Uncharacterized protein (Tc00.1047053510101.350) in Trypanosoma cruzi

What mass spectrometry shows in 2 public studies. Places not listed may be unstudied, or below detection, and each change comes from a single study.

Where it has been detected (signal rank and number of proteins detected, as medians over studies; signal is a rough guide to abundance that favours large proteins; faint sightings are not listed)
- trypomastigotes: #570 of 3400 (1 study)
- epimastigotes: #1800 of 7500 (1 study)
- amastigotes: #1500 of 4700 (1 study)
- cultured cells: #1300 of 1900 (1 study)